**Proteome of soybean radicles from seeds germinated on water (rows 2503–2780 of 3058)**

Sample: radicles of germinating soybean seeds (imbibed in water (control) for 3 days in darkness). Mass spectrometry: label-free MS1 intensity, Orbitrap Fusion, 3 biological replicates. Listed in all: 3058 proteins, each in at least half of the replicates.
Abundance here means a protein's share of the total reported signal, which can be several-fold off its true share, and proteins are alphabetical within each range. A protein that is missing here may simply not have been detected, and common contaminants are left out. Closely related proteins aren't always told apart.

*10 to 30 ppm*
gene_name	description
ALDH2C5	Aldehyde dehydrogenase 1
C6T386	Protein-L-isoaspartate O-methyltransferase
C6TEW5	phosphopyruvate hydratase
C6TJ33	C2H2-type domain-containing protein
C6TNJ2	RRM domain-containing protein
Ep	Peroxidase
GLYMA_01G206200	Ubiquitin carboxyl-terminal hydrolase
GLYMA_01G245700	J domain-containing protein
GLYMA_02G165300	pyruvate kinase
GLYMA_02G203700	Eukaryotic translation initiation factor 5A
GLYMA_08G024200	DEK-C domain-containing protein
GLYMA_09G258300	Mesoderm development candidate 2
GLYMA_10G298000	CBM20 domain-containing protein
GLYMA_11G141200	UDP-glucuronate decarboxylase
GLYMA_13G323600	Plasma membrane-associated AAA-ATPase
GLYMA_14G023700	Ubiquitin thioesterase OTU
GLYMA_14G207800	Deoxyuridine 5'-triphosphate nucleotidohydrolase
GLYMA_14G215100	H15 domain-containing protein
GLYMA_17G061300	Glucose-6-phosphate 1-epimerase
GLYMA_U042000	PUM-HD domain-containing protein
LOC100305706	40S ribosomal protein S26
LOC100499744	Eukaryotic translation initiation factor NCBP
LOC100499866	GOLD domain-containing protein
LOC100527768	Histone H2A
LOC100776485	Conserved oligomeric Golgi complex subunit 3
LOC100778459	Uncharacterized protein
LOC100780624	HMA domain-containing protein
LOC100782224	Remorin C-terminal domain-containing protein
LOC100783972	FAD dependent oxidoreductase domain-containing protein
LOC100784459	aminocyclopropanecarboxylate oxidase
LOC100786112	Uncharacterized protein
LOC100789152	Pyrrolidone-carboxylate peptidase
LOC100789781	Cytochrome c domain-containing protein
LOC100790016	non-specific protein-tyrosine kinase
LOC100799026	60S ribosomal export protein NMD3
LOC100799852	Uncharacterized protein
LOC100800076	Subtilisin inhibitor 1
LOC100800649	DNA helicase
LOC100803720	PCI domain-containing protein
LOC100803802	WEB family protein
LOC100807826	PHD finger protein ALFIN-LIKE
LOC100809016	Phospho-2-dehydro-3-deoxyheptonate aldolase
LOC100810278	Eukaryotic translation initiation factor 2A
LOC100810907	UDP-glucose 6-dehydrogenase
LOC100811902	Vacuolar protein sorting-associated protein 35
LOC100814757	aspartate-semialdehyde dehydrogenase
LOC100816243	AT-hook motif nuclear-localized protein
LOC100818758	DUF4057 domain-containing protein
LOC100819231	Uncharacterized protein
LOC100819304	Uncharacterized protein
LOC102669038	Methyltransferase
LOC106794125	AAA+ ATPase domain-containing protein
PM34	Seed maturation protein PM34
RAR1-2	Cysteine and histidine-rich domain-containing protein RAR1

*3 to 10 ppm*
gene_or_accession	name
A0A024BT07	Acyl-[acyl-carrier-protein] desaturase
AGO5	Argonaute 5
AOC6	Allene oxide cyclase 6
C6SY44	Uncharacterized protein
C6T186	Large ribosomal subunit protein bL9c
C6T225	Uncharacterized protein
C6T4E7	Uncharacterized protein
C6T5S2	Large ribosomal subunit protein uL15/eL18 domain-containing protein
C6T5S4	Glucosamine 6-phosphate N-acetyltransferase
C6T7Q7	Serine/threonine-protein kinase BSK1-like TPR repeats domain-containing protein
C6T8Y7	Serine protease EDA2
C6TAK2	Probable cytosolic iron-sulfur protein assembly protein CIAO1 homolog
C6TAN6	biotin synthase
C6TBW5	Acid phosphatase
C6TCQ1	protein-serine/threonine phosphatase
C6TD30	NmrA-like domain-containing protein
C6TG28	SH3 domain-containing protein
C6TGJ7	RanBD1 domain-containing protein
C6TJ77	CRAL-TRIO domain-containing protein
C6TJB6	acetyl-CoA C-acyltransferase
C6TK94	Uncharacterized protein
C6TMD0	Large ribosomal subunit protein uL5c
C6TMI3	GRAM domain-containing protein
C6TNK6	Translocase of chloroplast
C6TNT8	UDP-glucose 4-epimerase
CCS	Cu/Zn-superoxide dismutase copper chaperone
CYP21	Peptidyl-prolyl cis-trans isomerase
CYP35	peptidylprolyl isomerase
GASA34	Uncharacterized protein
GLYMA_01G027300	MHD domain-containing protein
GLYMA_01G075400	Tr-type G domain-containing protein
GLYMA_01G162000	RRM domain-containing protein
GLYMA_02G165000	Pyruvate kinase C-terminal domain-containing protein
GLYMA_03G032100	MSP domain-containing protein
GLYMA_03G080200	Uncharacterized protein
GLYMA_03G092700	Glyceraldehyde-3-phosphate dehydrogenase
GLYMA_03G118400	CCR4-NOT transcription complex subunit 1
GLYMA_04G000400	Alpha-1,3-mannosyl-glycoprotein 2-beta-N-acetylglucosaminyltransferase
GLYMA_04G026000	DUF4005 domain-containing protein
GLYMA_04G226400	Band 7 domain-containing protein
GLYMA_05G006000	ADP-ribosylation factor
GLYMA_05G211500	monodehydroascorbate reductase (NADH)
GLYMA_05G243800	Uncharacterized protein
GLYMA_06G166300	E2 ubiquitin-conjugating enzyme
GLYMA_06G225800	Nucleoid-associated protein
GLYMA_08G224400	V-type proton ATPase catalytic subunit A
GLYMA_09G061000	Ribosomal protein L30 ferredoxin-like fold domain-containing protein
GLYMA_09G232300	UMP-CMP kinase
GLYMA_10G014300	Proteasome subunit alpha type
GLYMA_10G123100	AMMECR1 domain-containing protein
GLYMA_11G011500	chalcone synthase
GLYMA_11G122700	Uncharacterized protein
GLYMA_13G289300	Ras-related protein Rab11D
GLYMA_15G022700	Ribosomal eL28/Mak16 domain-containing protein
GLYMA_15G051500	Fibronectin type III-like domain-containing protein
GLYMA_15G173200	Splicing factor 3A subunit 1
GLYMA_15G177800	Cysteine proteinase
GLYMA_16G036200	Large ribosomal subunit protein uL30-like ferredoxin-like fold domain-containing protein
GLYMA_16G101200	GRAM domain-containing protein
GLYMA_17G053800	Nucleosome assembly protein
GLYMA_17G083700	phenylalanine--tRNA ligase
GLYMA_18G034300	Delta-1-pyrroline-5-carboxylate synthase
GLYMA_18G061100	Asparagine synthetase [glutamine-hydrolyzing]
GLYMA_18G076600	FAS1 domain-containing protein
GLYMA_19G072100	Proteasome subunit alpha type
GLYMA_19G187400	Glycosyltransferase
GLYMA_U032500	Uricase
GLYMA_U033300	E3 UFM1-protein ligase 1 homolog
GMP1	GDP-D-mannose pyrophosphorylase
GND	6-phosphogluconate dehydrogenase, decarboxylating
LOC100305603	CMP/dCMP-type deaminase domain-containing protein
LOC100305647	Fiber protein Fb34
LOC100305932	Ferredoxin
LOC100306515	Ribosomal protein/NADH dehydrogenase domain-containing protein
LOC100499720	Large ribosomal subunit protein eL24
LOC100499885	Ubiquitin-like domain-containing protein
LOC100499958	Nascent polypeptide-associated complex subunit alpha-like UBA domain-containing protein
LOC100500018	Peptidylprolyl isomerase
LOC100500333	Small nuclear ribonucleoprotein G
LOC100500634	BolA-like protein
LOC100527097	Bet v I/Major latex protein domain-containing protein
LOC100527411	Uncharacterized protein
LOC100527520	Uncharacterized protein
LOC100527886	Methyltransferase
LOC100527919	Cystatin domain-containing protein
LOC100775240	Ethanolamine-phosphate cytidylyltransferase
LOC100775521	L-ascorbate oxidase
LOC100775926	AAA+ ATPase domain-containing protein
LOC100775954	PB1 domain-containing protein
LOC100776325	Auxin transport protein BIG
LOC100776762	Cell division cycle protein 48 homolog
LOC100776879	C2 domain-containing protein
LOC100776968	Uncharacterized protein
LOC100777157	Spermidine hydroxycinnamoyl transferase
LOC100777607	J domain-containing protein
LOC100778070	Enhancer of mRNA-decapping protein 4 WD40 repeat region domain-containing protein
LOC100778096	Reticulon-like protein
LOC100778397	Strictosidine synthase conserved region domain-containing protein
LOC100778436	RNA helicase
LOC100778473	Glutathione synthetase
LOC100778494	DUF1421 domain-containing protein
LOC100778644	Uncharacterized protein
LOC100778975	C3H1-type domain-containing protein
LOC100779027	Tubulin alpha chain
LOC100779306	Oxalate--CoA ligase
LOC100779465	AP complex subunit sigma
LOC100779706	RNA helicase
LOC100779956	KOW domain-containing protein
LOC100780276	Transmembrane 9 superfamily member
LOC100780554	3-hydroxy-3-methylglutaryl coenzyme A synthase
LOC100780723	Secretory carrier-associated membrane protein
LOC100780801	Uncharacterized protein
LOC100780877	MHD1 domain-containing protein
LOC100781314	Translation initiation factor IF-2, mitochondrial
LOC100781525	Tubulin beta chain
LOC100782507	Uncharacterized protein
LOC100784033	Nucleolar GTP-binding protein 1
LOC100784234	4-coumarate--CoA ligase-like 9
LOC100784560	Tim44-like domain-containing protein
LOC100784791	K Homology domain-containing protein
LOC100785774	Uncharacterized protein
LOC100786026	COP9 signalosome complex subunit 6
LOC100786059	Amidase domain-containing protein
LOC100786073	Apyrase
LOC100786833	mRNA-decapping enzyme-like protein
LOC100786954	Uncharacterized protein
LOC100787122	Protein TPLATE
LOC100787940	Carboxypeptidase
LOC100788673	Clathrin light chain
LOC100788686	Large ribosomal subunit protein mL53
LOC100788897	Exocyst complex component Sec10
LOC100788964	Beta-catenin-like protein 1 N-terminal domain-containing protein
LOC100789813	Protein kinase domain-containing protein
LOC100790187	Glucose-1-phosphate adenylyltransferase
LOC100790406	Serine/threonine-protein phosphatase
LOC100792810	DEAD-box ATP-dependent RNA helicase 21
LOC100792997	peptide-methionine (S)-S-oxide reductase
LOC100793288	Eukaryotic translation initiation factor 4E-1
LOC100793799	NEDD8-activating enzyme E1 regulatory subunit
LOC100794002	C2 domain-containing protein
LOC100794049	Carbohydrate-binding-like fold protein
LOC100794352	Nucleoporin Nup133/Nup155-like N-terminal domain-containing protein
LOC100794913	Uncharacterized protein
LOC100794993	GMP synthase [glutamine-hydrolyzing]
LOC100795228	Clp R domain-containing protein
LOC100796499	C2 domain-containing protein
LOC100797033	UDP-arabinopyranose mutase 5
LOC100797053	Uncharacterized protein
LOC100797189	MO25-like protein
LOC100797543	Subtilisin-like protease
LOC100797553	AB hydrolase-1 domain-containing protein
LOC100798544	inorganic diphosphatase
LOC100798600	Phosphoserine aminotransferase
LOC100799005	TCP domain-containing protein
LOC100799465	t-SNARE coiled-coil homology domain-containing protein
LOC100800509	Aminomethyltransferase
LOC100800870	Methyltransferase type 11 domain-containing protein
LOC100800909	ENTH domain-containing protein
LOC100800946	Metalloenzyme domain-containing protein
LOC100801168	Cyclase
LOC100801614	Signal recognition particle 19 kDa protein
LOC100802600	Coatomer subunit alpha
LOC100802675	Uncharacterized protein
LOC100803189	Peptidylprolyl isomerase
LOC100804064	asparagine--tRNA ligase
LOC100804370	RRM domain-containing protein
LOC100804943	Short-chain dehydrogenase/reductase
LOC100805131	RRM domain-containing protein
LOC100805158	Transmembrane 9 superfamily member
LOC100806025	ABC transporter domain-containing protein
LOC100806260	Ribosomal protein eL8/eL30/eS12/Gadd45 domain-containing protein
LOC100806613	VOC domain-containing protein
LOC100806776	Uncharacterized protein
LOC100807404	t-SNARE coiled-coil homology domain-containing protein
LOC100807619	HTH La-type RNA-binding domain-containing protein
LOC100807894	PP2A regulatory subunit TAP46
LOC100807931	2Fe-2S ferredoxin-type domain-containing protein
LOC100808777	Transmembrane 9 superfamily member
LOC100808820	Bet v I/Major latex protein domain-containing protein
LOC100809121	LIM zinc-binding domain-containing protein
LOC100809324	non-specific serine/threonine protein kinase
LOC100809385	dynamin GTPase
LOC100809896	EF-hand domain-containing protein
LOC100810477	GYF domain-containing protein
LOC100810522	NADH dehydrogenase [ubiquinone] flavoprotein 1, mitochondrial
LOC100810630	Protein TIC110, chloroplastic
LOC100811391	E1 ubiquitin-activating enzyme
LOC100811642	Phospholipase/carboxylesterase/thioesterase domain-containing protein
LOC100811882	Uncharacterized protein
LOC100812416	Uncharacterized protein
LOC100812716	Probable glutamyl endopeptidase, chloroplastic
LOC100813061	Cytochrome b5 heme-binding domain-containing protein
LOC100813164	AAA+ ATPase domain-containing protein
LOC100813165	RRM domain-containing protein
LOC100813239	RRM domain-containing protein
LOC100813286	Methanethiol oxidase
LOC100813307	Vacuolar protein sorting-associated protein 26A
LOC100813344	alpha-D-xyloside xylohydrolase
LOC100813439	FAD/NAD(P)-binding domain-containing protein
LOC100813488	dihydrolipoyllysine-residue succinyltransferase
LOC100813636	Ferredoxin
LOC100814116	Thioredoxin domain-containing protein
LOC100814521	Delta(24)-sterol reductase
LOC100815152	AP-1 complex subunit gamma
LOC100815261	GBF-interacting protein 1 N-terminal domain-containing protein
LOC100816956	NADH dehydrogenase [ubiquinone] 1 alpha subcomplex assembly factor 3
LOC100817203	Dolichyl-diphosphooligosaccharide--protein glycosyltransferase subunit 1
LOC100817317	RRM domain-containing protein
LOC100817492	E1 ubiquitin-activating enzyme
LOC100818132	Coatomer subunit beta'
LOC100818172	BAT2 N-terminal domain-containing protein
LOC100819271	TBCC domain-containing protein 1
LOC100819916	RCC1-like domain-containing protein
LOC100819953	Transcription initiation factor TFIID subunit 15b
LOC100820140	Peptidase metallopeptidase domain-containing protein
LOC100820315	PH domain-containing protein
LOC100820630	Enoyl reductase (ER) domain-containing protein
LOC102660930	Peroxidase
MIPS1	D-myo-inositol 3-phosphate synthase
OAS-TL2	Cysteine synthase
PIP1-4	Uncharacterized protein
rpl2-A	Large ribosomal subunit protein uL2cz
sas3	Asparagine synthetase, type III
WBb225L1.7	DNA helicase